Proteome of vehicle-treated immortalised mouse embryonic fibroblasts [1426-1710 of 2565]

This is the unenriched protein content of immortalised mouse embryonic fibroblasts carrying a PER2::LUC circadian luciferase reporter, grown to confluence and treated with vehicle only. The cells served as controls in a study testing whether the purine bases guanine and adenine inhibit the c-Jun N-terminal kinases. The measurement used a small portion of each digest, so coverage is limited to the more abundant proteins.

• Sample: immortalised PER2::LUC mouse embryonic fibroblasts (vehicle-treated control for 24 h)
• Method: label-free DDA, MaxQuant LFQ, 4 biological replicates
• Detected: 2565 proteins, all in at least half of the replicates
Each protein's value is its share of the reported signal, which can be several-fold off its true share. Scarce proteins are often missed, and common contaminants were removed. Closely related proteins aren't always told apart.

gene,abundance (ppm),found in
Dync1li1,84,4/4
Imp4,84,4/4
Ftsj3,84,4/4
Col1a2,84,4/4
Ppig,84,4/4
Csde1,84,4/4
Snx4,83,4/4
Dlg1,83,4/4
Grb2,83,4/4
Galk1,83,4/4
Qki,83,4/4
Brk1,83,3/4
Blvra,83,4/4
Map1s,83,4/4
Pcca,83,4/4
Utp14a,83,4/4
Gnai3,83,4/4
Arhgap1,83,4/4
Surf2,83,3/4
Sec23b,83,4/4
Ubtf,83,4/4
Sh3glb1,83,4/4
Rrp1b,83,4/4
Psme3,83,4/4
Stag2,83,4/4
Gnpnat1,83,3/4
Cmpk1,83,4/4
Eif3k,83,4/4
Lamp2,82,4/4
Dhfr,82,4/4
Nup133,82,4/4
Mthfd1,82,4/4
Nudt5,82,4/4
Mrps26,82,4/4
Cbx1,82,4/4
Angptl2,82,4/4
Phldb2,82,4/4
Gart,82,4/4
Pdia5,82,4/4
Crabp2,81,4/4
Nhp2,81,4/4
Tomm22,81,4/4
Colgalt1,81,4/4
Rbfox2/Rbfox1,81,4/4
Ppp6c,81,3/4
Plekhf1,81,4/4
Bcas2,81,4/4
Rbx1,81,4/4
Cgn,81,2/4
Bag3,81,4/4
Cpne3,81,4/4
Sptbn1,81,4/4
Mak16,80,4/4
Ndufab1,80,4/4
Polr2e,80,4/4
Sdhb,80,4/4
Exosc6,80,4/4
Wasf2,80,4/4
Mrps34,80,4/4
Pgam5,80,4/4
Pcolce,80,4/4
Ranbp2,80,4/4
Fkbp3,79,4/4
FAM120A,79,4/4
Pdxk,79,4/4
Bak1,79,4/4
Agps,79,4/4
Rap1gds1,79,3/4
Rangap1,79,4/4
Atp2b1,79,4/4
Kpna4,79,4/4
Vta1,79,4/4
Gsk3b,78,4/4
Ctdp1,78,4/4
Rsu1,78,4/4
Nfkb2,78,4/4
Celf1,78,4/4
Mcrip1,78,4/4
Kif2a,78,4/4
Ptpn23,78,4/4
Chmp5,77,4/4
Prkar1a,77,4/4
Ist1,77,4/4
Rin1,77,4/4
Ppme1,77,4/4
Plrg1,77,4/4
Hexb,77,4/4
Rrs1,77,4/4
Tns2,77,4/4
Ikbip,77,4/4
Wdr43,77,4/4
Dock7,76,4/4
Fech,76,4/4
Phpt1,76,4/4
Frg1,76,4/4
Nsf,76,4/4
Itpa,76,4/4
Irs2,76,4/4
Dut,76,4/4
Snrpb/Snrpn,75,4/4
Igf2bp1,75,4/4
Pgm3,75,3/4
Tomm70,75,4/4
Oga,75,4/4
Smc2,75,4/4
Acaa2,75,4/4
Pmpcb,75,4/4
Nat10,75,4/4
Hspb8,75,4/4
Ndufb6,75,4/4
Emc7,75,4/4
Cpox,74,4/4
Mlec,74,4/4
Xpnpep1,74,4/4
Aatf,74,4/4
Zfr,74,4/4
Sart1,74,4/4
Hccs,74,4/4
Npr3,74,4/4
Utp20,74,4/4
Nucb1,74,4/4
Flii,74,4/4
Trap1,74,4/4
Dido1,74,3/4
Gclm,74,4/4
Ccdc47,74,3/4
Micu2,74,4/4
Zc3h18,73,4/4
Vps4a,73,4/4
Sh3gl1,73,4/4
Atp6v1c1,73,4/4
Cacybp,73,4/4
Dnpep,73,4/4
Snx1,73,4/4
Cpsf2,73,4/4
Larp1,73,4/4
Sar1b,73,4/4
Plin2,73,3/4
Srp68,73,4/4
Hsd17b11,73,4/4
Sorbs3,73,4/4
Gtf2f1,73,4/4
Gtpbp4,73,4/4
Ddx23,73,4/4
Fam98b,73,3/4
Plcd1,72,4/4
Tcerg1,72,4/4
Hddc2,72,4/4
Vwa5a,72,4/4
Ccn1,72,4/4
Dnm1l,72,4/4
Slc25a12,72,4/4
Stub1,72,4/4
Gcat,72,4/4
Smc4,72,4/4
Tfam,71,4/4
Pfkm,71,4/4
Srsf11,71,4/4
Slc25a24,71,4/4
Ctbp1,71,4/4
Gfpt1,71,4/4
Zmpste24,71,4/4
Adprh,71,4/4
Kpna3,71,3/4
Tbl3,71,4/4
Dbn1,71,4/4
Mpp1,70,4/4
Eif4ebp1,70,4/4
Aldh9a1,70,4/4
Wdr5,70,4/4
G3bp2,70,4/4
Rad21,70,4/4
Bgn,70,4/4
Mpst,70,4/4
Smarcb1,70,4/4
Nploc4,70,4/4
Col4a2,70,4/4
Stx7,70,4/4
Gyg1,70,4/4
Glrx,70,4/4
Ifi211,69,4/4
Cst3,69,4/4
Camk2g,69,4/4
Mtif3,69,3/4
Anp32e,69,4/4
Cops3,69,4/4
Utp6,69,3/4
Plpbp,68,4/4
Gna11,68,4/4
Grwd1,68,4/4
Ethe1,68,4/4
Usp47,68,4/4
Cd63,68,4/4
Nt5c,68,4/4
Sparc,68,4/4
Rps6ka3,68,4/4
Surf1,68,4/4
Rpa1,68,4/4
Rnmt,68,4/4
Igbp1,68,4/4
Abcb10,68,4/4
Calcoco1,68,4/4
Sf3b4,68,4/4
Bud31,67,4/4
Zc3h15,67,4/4
Zc2hc1a,67,4/4
Snx9,67,4/4
Hspa4l,67,4/4
Nop16,67,4/4
Znrd2,67,3/4
Rbm15,67,4/4
Kank2,67,4/4
Exosc3,67,4/4
Atxn2l,67,4/4
Vti1a,67,3/4
Emc2,67,4/4
Apeh,66,4/4
Mov10,66,4/4
Pus7,66,4/4
Naxe,66,4/4
Gnl3,66,4/4
Rae1,66,4/4
Xpo5,66,4/4
Nrbp1,66,4/4
Pepd,66,4/4
Gatd3,66,4/4
Seh1l,66,4/4
Afdn,66,4/4
Ppm1a,66,3/4
Nop10,66,3/4
Man2a1,66,4/4
Mrpl47,65,4/4
Rwdd4,65,4/4
Drg2,65,4/4
Tpp2,65,4/4
Nradd,65,4/4
Naxd,65,4/4
Exosc1,65,4/4
Mtx2,65,2/4
Ik,65,4/4
Srrm1,65,4/4
Pes1,65,4/4
Tmem9,65,3/4
Pfdn4,65,4/4
Msto1,65,4/4
Grhpr,65,4/4
Arpin,65,4/4
Bpnt1,65,3/4
U2surp,65,4/4
Rbm22,64,4/4
Flot2,64,4/4
Ppp1r8,64,4/4
Nfs1,64,4/4
Tfrc,64,4/4
Ipo4,64,4/4
Nup43,64,4/4
Ndufv2,64,4/4
Abcd3,64,4/4
Ube3a,64,4/4
Rad23a,64,4/4
Myo5a,64,4/4
Clns1a,64,4/4
Ppp1r9b,64,4/4
Nhlrc2,64,4/4
Polr2b,64,4/4
Wdr18,64,4/4
Utp15,64,4/4
Tial1,63,4/4
Dnajb11,63,4/4
Cbr2,63,4/4
Ralb,63,4/4
Uba5,63,4/4
Nenf,63,4/4
Spr,63,4/4
Tsnax,63,4/4
Ndufs5,63,4/4
Usp39,63,4/4
Stx5,63,4/4
P4ha2,63,4/4
Mettl16,63,3/4
Marcksl1,63,4/4
Son,63,4/4
Bysl,63,4/4
Ndufs2,62,4/4
Rela,62,3/4